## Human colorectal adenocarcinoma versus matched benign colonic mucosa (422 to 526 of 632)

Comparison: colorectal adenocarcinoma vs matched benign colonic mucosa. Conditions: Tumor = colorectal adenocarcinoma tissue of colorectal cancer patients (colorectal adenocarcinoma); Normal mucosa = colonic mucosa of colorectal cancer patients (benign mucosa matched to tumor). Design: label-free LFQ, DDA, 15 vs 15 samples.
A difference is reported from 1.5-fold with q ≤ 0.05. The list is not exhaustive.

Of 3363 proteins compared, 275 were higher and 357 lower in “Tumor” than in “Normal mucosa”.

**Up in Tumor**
{"gene_name": "ITPA", "accession": "Q9BY32", "name": "Inosine triphosphate pyrophosphatase", "fold_change": "1.6×", "replicates_agreeing": "14/15", "q": 0.005}
{"gene_name": "MARS1", "accession": "P56192", "name": "Methionine--tRNA ligase, cytoplasmic", "fold_change": "1.6×", "replicates_agreeing": "11/12", "q": 0.007}
{"gene_name": "PPM1G", "accession": "O15355", "name": "Protein phosphatase 1G", "fold_change": "1.6×", "replicates_agreeing": "8/9", "q": 0.01}
{"gene_name": "CTSH", "accession": "P09668", "name": "Pro-cathepsin H", "fold_change": "1.6×", "replicates_agreeing": "10/11", "q": 0.03}
{"gene_name": "SSRP1", "accession": "Q08945", "name": "FACT complex subunit SSRP1", "fold_change": "1.6×", "replicates_agreeing": "12/13", "q": 0.006}
{"gene_name": "EIF2AK2", "accession": "P19525", "name": "Interferon-induced, double-stranded RNA-activated protein kinase", "fold_change": "1.6×", "replicates_agreeing": "11/14", "q": 0.006}
{"gene_name": "STAT1", "accession": "P42224", "name": "Signal transducer and activator of transcription 1-alpha/beta", "fold_change": "1.6×", "replicates_agreeing": "11/15", "q": 0.02}
{"gene_name": "CBX3", "accession": "Q13185", "name": "Chromobox protein homolog 3", "fold_change": "1.6×", "replicates_agreeing": "12/15", "q": 0.002}
{"gene_name": "NUP37", "accession": "Q8NFH4", "name": "Nucleoporin Nup37", "fold_change": "1.6×", "replicates_agreeing": "7/7", "q": 0.007}
{"gene_name": "HSPE1", "accession": "P61604", "name": "10 kDa heat shock protein, mitochondrial", "fold_change": "1.6×", "replicates_agreeing": "13/15", "q": 0.002}
{"gene_name": "VDAC1", "accession": "P21796", "name": "Non-selective voltage-gated ion channel VDAC1", "fold_change": "1.6×", "replicates_agreeing": "14/15", "q": 0.003}
{"gene_name": "IARS1", "accession": "P41252", "name": "Isoleucine--tRNA ligase, cytoplasmic", "fold_change": "1.6×", "replicates_agreeing": "14/15", "q": 0.006}
{"gene_name": "NOMO2/NOMO3", "accession": "Q5JPE7", "name": "BOS complex subunit NOMO2", "fold_change": "1.6×", "replicates_agreeing": "12/13", "q": 0.02}
{"gene_name": "GMPS", "accession": "P49915", "name": "GMP synthase [glutamine-hydrolyzing]", "fold_change": "1.6×", "replicates_agreeing": "12/15", "q": 0.02}
{"gene_name": "IMPDH2", "accession": "P12268", "name": "Inosine-5'-monophosphate dehydrogenase 2", "fold_change": "1.6×", "replicates_agreeing": "13/15", "q": 0.002}
{"gene_name": "NAA10", "accession": "P41227", "name": "N-alpha-acetyltransferase 10", "fold_change": "1.6×", "replicates_agreeing": "8/9", "q": 0.01}
{"gene_name": "SMU1", "accession": "Q2TAY7", "name": "WD40 repeat-containing protein SMU1", "fold_change": "1.6×", "replicates_agreeing": "10/10", "q": 0.01}
{"gene_name": "RANBP2", "accession": "P49792", "name": "E3 SUMO-protein ligase RanBP2", "fold_change": "1.6×", "replicates_agreeing": "10/11", "q": 0.02}
{"gene_name": "RBM39", "accession": "Q14498", "name": "RNA-binding protein 39", "fold_change": "1.6×", "replicates_agreeing": "13/14", "q": 0.007}
{"gene_name": "PSMC1", "accession": "P62191", "name": "26S proteasome regulatory subunit 4", "fold_change": "1.6×", "replicates_agreeing": "14/15", "q": 0.001}
{"gene_name": "CLIC1", "accession": "O00299", "name": "Chloride intracellular channel protein 1", "fold_change": "1.6×", "replicates_agreeing": "15/15", "q": 0.0002}
{"gene_name": "IPO5", "accession": "O00410", "name": "Importin-5", "fold_change": "1.6×", "replicates_agreeing": "12/15", "q": 0.01}
{"gene_name": "UBE2I", "accession": "P63279", "name": "SUMO-conjugating enzyme UBC9", "fold_change": "1.6×", "replicates_agreeing": "14/14", "q": 0.001}
{"gene_name": "RNPS1", "accession": "Q15287", "name": "RNA-binding protein with serine-rich domain 1", "fold_change": "1.6×", "replicates_agreeing": "11/12", "q": 0.006}
{"gene_name": "ALG5", "accession": "Q9Y673", "name": "Dolichyl-phosphate beta-glucosyltransferase", "fold_change": "1.6×", "replicates_agreeing": "6/7", "q": 0.04}
{"gene_name": "RCN1", "accession": "Q15293", "name": "Reticulocalbin-1", "fold_change": "1.6×", "replicates_agreeing": "15/15", "q": 0.02}
{"gene_name": "EIF4A1", "accession": "P60842", "name": "Eukaryotic initiation factor 4A-I", "fold_change": "1.6×", "replicates_agreeing": "13/15", "q": 0.003}
{"gene_name": "RCC1", "accession": "P18754", "name": "Regulator of chromosome condensation", "fold_change": "1.6×", "replicates_agreeing": "8/9", "q": 0.01}
{"gene_name": "ILF2", "accession": "Q12905", "name": "Interleukin enhancer-binding factor 2", "fold_change": "1.6×", "replicates_agreeing": "14/15", "q": 0.005}
{"gene_name": "ARHGEF1", "accession": "Q92888", "name": "Rho guanine nucleotide exchange factor 1", "fold_change": "1.6×", "replicates_agreeing": "11/11", "q": 0.005}
{"gene_name": "NOP58", "accession": "Q9Y2X3", "name": "Nucleolar protein 58", "fold_change": "1.6×", "replicates_agreeing": "11/12", "q": 0.008}
{"gene_name": "ASPH", "accession": "Q12797", "name": "Aspartyl/asparaginyl beta-hydroxylase", "fold_change": "1.6×", "replicates_agreeing": "14/15", "q": 0.01}
{"gene_name": "SRSF3", "accession": "P84103", "name": "Serine/arginine-rich splicing factor 3", "fold_change": "1.6×", "replicates_agreeing": "11/13", "q": 0.009}
{"gene_name": "UBAP2L", "accession": "Q14157", "name": "Ubiquitin-associated protein 2-like", "fold_change": "1.6×", "replicates_agreeing": "10/11", "q": 0.006}
{"gene_name": "DHX9", "accession": "Q08211", "name": "ATP-dependent RNA helicase A", "fold_change": "1.6×", "replicates_agreeing": "14/15", "q": 0.005}
{"gene_name": "PSMD7", "accession": "P51665", "name": "26S proteasome non-ATPase regulatory subunit 7", "fold_change": "1.6×", "replicates_agreeing": "14/15", "q": 0.02}
{"gene_name": "EEF1G", "accession": "P26641", "name": "Elongation factor 1-gamma", "fold_change": "1.6×", "replicates_agreeing": "14/15", "q": 0.001}
{"gene_name": "SRM", "accession": "P19623", "name": "Spermidine synthase", "fold_change": "1.5×", "replicates_agreeing": "14/14", "q": 0.001}
{"gene_name": "LPCAT2", "accession": "Q7L5N7", "name": "Lysophosphatidylcholine acyltransferase 2", "fold_change": "1.5×", "replicates_agreeing": "8/9", "q": 0.04}
{"gene_name": "TSPO", "accession": "P30536", "name": "Translocator protein", "fold_change": "1.5×", "replicates_agreeing": "13/15", "q": 0.005}
{"gene_name": "HM13", "accession": "Q8TCT9", "name": "Signal peptide peptidase", "fold_change": "1.5×", "replicates_agreeing": "7/9", "q": 0.04}
{"gene_name": "HEL-S-95n", "accession": "V9HW89", "name": "Sorbitol dehydrogenase", "fold_change": "1.5×", "replicates_agreeing": "13/15", "q": 0.003}
{"gene_name": "U2SURP", "accession": "O15042", "name": "U2 snRNP-associated SURP motif-containing protein", "fold_change": "1.5×", "replicates_agreeing": "8/9", "q": 0.01}
{"gene_name": "SRPRB", "accession": "Q9Y5M8", "name": "Signal recognition particle receptor subunit beta", "fold_change": "1.5×", "replicates_agreeing": "9/11", "q": 0.02}
{"gene_name": "TCOF1", "accession": "Q13428", "name": "Treacle protein", "fold_change": "1.5×", "replicates_agreeing": "7/8", "q": 0.05}
{"gene_name": "SND1", "accession": "Q7KZF4", "name": "Staphylococcal nuclease domain-containing protein 1", "fold_change": "1.5×", "replicates_agreeing": "13/15", "q": 0.002}
{"gene_name": "MOGS", "accession": "Q13724", "name": "Mannosyl-oligosaccharide glucosidase", "fold_change": "1.5×", "replicates_agreeing": "12/14", "q": 0.02}
{"gene_name": "ARFGAP1", "accession": "Q8N6T3", "name": "ADP-ribosylation factor GTPase-activating protein 1", "fold_change": "1.5×", "replicates_agreeing": "7/7", "q": 0.02}
{"gene_name": "EIF4A3", "accession": "P38919", "name": "Eukaryotic initiation factor 4A-III", "fold_change": "1.5×", "replicates_agreeing": "14/15", "q": 0.006}
{"gene_name": "CSE1L", "accession": "P55060", "name": "Exportin-2", "fold_change": "1.5×", "replicates_agreeing": "12/15", "q": 0.004}
{"gene_name": "UBA6", "accession": "A0AVT1", "name": "Ubiquitin-like modifier-activating enzyme 6", "fold_change": "1.5×", "replicates_agreeing": "12/15", "q": 0.007}
{"gene_name": "RAVER1", "accession": "Q8IY67", "name": "Ribonucleoprotein PTB-binding 1", "fold_change": "1.5×", "replicates_agreeing": "10/11", "q": 0.01}

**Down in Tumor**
{"gene": "SERPINA3", "accession": "P01011", "name": "Alpha-1-antichymotrypsin", "fold_change": "1.8×", "replicates_agreeing": "14/15", "q": 0.0008}
{"gene": "ATP5PO", "accession": "P48047", "name": "ATP synthase peripheral stalk subunit OSCP, mitochondrial", "fold_change": "1.8×", "replicates_agreeing": "13/15", "q": 0.001}
{"gene": "IGHV4-34/IGHV4-38-2", "accession": "P06331", "name": "Immunoglobulin heavy variable 4-34", "fold_change": "1.8×", "replicates_agreeing": "12/14", "q": 0.005}
{"gene": "GOLPH3L", "accession": "Q9H4A5", "name": "Golgi phosphoprotein 3-like", "fold_change": "1.8×", "replicates_agreeing": "8/9", "q": 0.02}
{"gene": "IGKV4-1", "accession": "P06312", "name": "Immunoglobulin kappa variable 4-1", "fold_change": "1.8×", "replicates_agreeing": "13/15", "q": 0.001}
{"gene": "CLEC3B", "accession": "P05452", "name": "Tetranectin", "fold_change": "1.8×", "replicates_agreeing": "12/14", "q": 0.005}
{"gene": "ATP2B4", "accession": "P23634", "name": "Plasma membrane calcium-transporting ATPase 4", "fold_change": "1.8×", "replicates_agreeing": "12/14", "q": 0.03}
{"gene": "SNCA", "accession": "P37840", "name": "Alpha-synuclein", "fold_change": "1.8×", "replicates_agreeing": "11/13", "q": 0.004}
{"gene": "B3KW79", "accession": "B3KW79", "name": "Carboxypeptidase", "fold_change": "1.8×", "replicates_agreeing": "7/9", "q": 0.02}
{"gene": "CES1", "accession": "P23141", "name": "Liver carboxylesterase 1", "fold_change": "1.8×", "replicates_agreeing": "11/14", "q": 0.02}
{"gene": "AZGP1", "accession": "P25311", "name": "Zinc-alpha-2-glycoprotein", "fold_change": "1.8×", "replicates_agreeing": "14/15", "q": 0.0005}
{"gene": "APOC2", "accession": "P02655", "name": "Apolipoprotein C-II", "fold_change": "1.8×", "replicates_agreeing": "8/10", "q": 0.02}
{"gene": "A0A193CHQ9", "accession": "A0A193CHQ9", "name": "10E8 heavy chain variable region", "fold_change": "1.8×", "replicates_agreeing": "13/13", "q": 0.002}
{"gene": "NDUFA7", "accession": "O95182", "name": "NADH dehydrogenase [ubiquinone] 1 alpha subcomplex subunit 7", "fold_change": "1.8×", "replicates_agreeing": "12/12", "q": 0.005}
{"gene": "CMBL", "accession": "Q96DG6", "name": "Carboxymethylenebutenolidase homolog", "fold_change": "1.8×", "replicates_agreeing": "12/14", "q": 0.008}
{"gene": "scFv", "accession": "Q65ZC9", "name": "Single-chain Fv", "fold_change": "1.8×", "replicates_agreeing": "6/6", "q": 0.02}
{"gene": "TNS1", "accession": "A0A2R8Y4T1", "name": "Tensin-1", "fold_change": "1.7×", "replicates_agreeing": "11/14", "q": 0.05}
{"gene": "IGKV3-11/IGKV3D-11", "accession": "P04433", "name": "Immunoglobulin kappa variable 3-11", "fold_change": "1.7×", "replicates_agreeing": "5/5", "q": 0.05}
{"gene": "NAAA", "accession": "Q02083", "name": "N-acylethanolamine-hydrolyzing acid amidase", "fold_change": "1.7×", "replicates_agreeing": "4/4", "q": 0.05}
{"gene": "NDUFV2", "accession": "P19404", "name": "NADH dehydrogenase [ubiquinone] flavoprotein 2, mitochondrial", "fold_change": "1.7×", "replicates_agreeing": "13/15", "q": 0.002}
{"gene": "SLC16A1", "accession": "P53985", "name": "Monocarboxylate transporter 1", "fold_change": "1.7×", "replicates_agreeing": "9/11", "q": 0.01}
{"gene": "APCS", "accession": "P02743", "name": "Serum amyloid P-component", "fold_change": "1.7×", "replicates_agreeing": "12/15", "q": 0.02}
{"gene": "NDUFC2", "accession": "O95298", "name": "NADH dehydrogenase [ubiquinone] 1 subunit C2", "fold_change": "1.7×", "replicates_agreeing": "8/9", "q": 0.02}
{"gene": "SERPINF2", "accession": "P08697", "name": "Alpha-2-antiplasmin", "fold_change": "1.7×", "replicates_agreeing": "13/15", "q": 0.003}
{"gene": "HSPA2", "accession": "P54652", "name": "Heat shock-related 70 kDa protein 2", "fold_change": "1.7×", "replicates_agreeing": "11/14", "q": 0.04}
{"gene": "CAPN5", "accession": "O15484", "name": "Calpain-5", "fold_change": "1.7×", "replicates_agreeing": "7/9", "q": 0.03}
{"gene": "FNBP1", "accession": "Q96RU3", "name": "Formin-binding protein 1", "fold_change": "1.7×", "replicates_agreeing": "11/14", "q": 0.02}
{"gene": "PYGB", "accession": "P11216", "name": "Glycogen phosphorylase, brain form", "fold_change": "1.7×", "replicates_agreeing": "14/15", "q": 0.003}
{"gene": "SDHB", "accession": "P21912", "name": "Succinate dehydrogenase [ubiquinone] iron-sulfur subunit, mitochondrial", "fold_change": "1.7×", "replicates_agreeing": "12/15", "q": 0.02}
{"gene": "DKFZp686C11235", "accession": "Q6MZV7", "name": "Uncharacterized protein DKFZp686C11235", "fold_change": "1.7×", "replicates_agreeing": "14/15", "q": 0.002}
{"gene": "SPON1", "accession": "Q9HCB6", "name": "Spondin-1", "fold_change": "1.7×", "replicates_agreeing": "7/9", "q": 0.03}
{"gene": "SAA4", "accession": "P35542", "name": "Serum amyloid A-4 protein", "fold_change": "1.7×", "replicates_agreeing": "8/8", "q": 0.004}
{"gene": "COL6A3", "accession": "P12111", "name": "Collagen alpha-3(VI) chain", "fold_change": "1.7×", "replicates_agreeing": "12/15", "q": 0.004}
{"gene": "UAP1", "accession": "Q16222", "name": "UDP-N-acetylhexosamine pyrophosphorylase", "fold_change": "1.7×", "replicates_agreeing": "10/10", "q": 0.01}
{"gene": "RPL28", "accession": "P46779", "name": "Large ribosomal subunit protein eL28", "fold_change": "1.7×", "replicates_agreeing": "8/8", "q": 0.004}
{"gene": "AMBP", "accession": "P02760", "name": "Protein AMBP", "fold_change": "1.7×", "replicates_agreeing": "15/15", "q": 0.0006}
{"gene": "KNG1", "accession": "P01042", "name": "Kininogen-1", "fold_change": "1.7×", "replicates_agreeing": "14/15", "q": 0.0005}
{"gene": "CLDN3", "accession": "O15551", "name": "Claudin-3", "fold_change": "1.7×", "replicates_agreeing": "8/8", "q": 0.01}
{"gene": "ELMO2", "accession": "Q96JJ3", "name": "Engulfment and cell motility protein 2", "fold_change": "1.7×", "replicates_agreeing": "8/9", "q": 0.007}
{"gene": "GNAQ", "accession": "P50148", "name": "Guanine nucleotide-binding protein G(q) subunit alpha", "fold_change": "1.7×", "replicates_agreeing": "10/12", "q": 0.009}
{"gene": "APOA1", "accession": "P02647", "name": "Apolipoprotein A-I", "fold_change": "1.7×", "replicates_agreeing": "13/15", "q": 0.001}
{"gene": "UGP2", "accession": "Q16851", "name": "UTP--glucose-1-phosphate uridylyltransferase", "fold_change": "1.7×", "replicates_agreeing": "13/15", "q": 0.007}
{"gene": "TMT1A", "accession": "Q9H8H3", "name": "Thiol S-methyltransferase TMT1A", "fold_change": "1.7×", "replicates_agreeing": "12/14", "q": 0.03}
{"gene": "IGKV1D-39/IGKV1-39", "accession": "P04432", "name": "Immunoglobulin kappa variable 1D-39", "fold_change": "1.7×", "replicates_agreeing": "14/15", "q": 0.0005}
{"gene": "ALDH1A1", "accession": "P00352", "name": "Aldehyde dehydrogenase 1A1", "fold_change": "1.7×", "replicates_agreeing": "15/15", "q": 0.002}
{"gene": "NDUFA6", "accession": "P56556", "name": "NADH dehydrogenase [ubiquinone] 1 alpha subcomplex subunit 6", "fold_change": "1.7×", "replicates_agreeing": "11/12", "q": 0.007}
{"gene": "NDUFB9", "accession": "Q9Y6M9", "name": "NADH dehydrogenase [ubiquinone] 1 beta subcomplex subunit 9", "fold_change": "1.7×", "replicates_agreeing": "12/15", "q": 0.002}
{"gene": "AHNAK", "accession": "Q09666", "name": "Neuroblast differentiation-associated protein AHNAK", "fold_change": "1.7×", "replicates_agreeing": "15/15", "q": 0.0006}
{"gene": "MYL6", "accession": "P60660", "name": "Myosin light polypeptide 6", "fold_change": "1.7×", "replicates_agreeing": "11/15", "q": 0.04}
{"gene": "NDUFS6", "accession": "O75380", "name": "NADH dehydrogenase [ubiquinone] iron-sulfur protein 6, mitochondrial", "fold_change": "1.7×", "replicates_agreeing": "13/15", "q": 0.003}
{"gene": "GC", "accession": "P02774", "name": "Vitamin D-binding protein", "fold_change": "1.7×", "replicates_agreeing": "15/15", "q": 0.0003}
{"gene": "NDUFA9", "accession": "Q16795", "name": "NADH dehydrogenase [ubiquinone] 1 alpha subcomplex subunit 9, mitochondrial", "fold_change": "1.7×", "replicates_agreeing": "15/15", "q": 0.0008}
{"gene": "NDUFB11", "accession": "Q9NX14", "name": "NADH dehydrogenase [ubiquinone] 1 beta subcomplex subunit 11, mitochondrial", "fold_change": "1.7×", "replicates_agreeing": "5/5", "q": 0.03}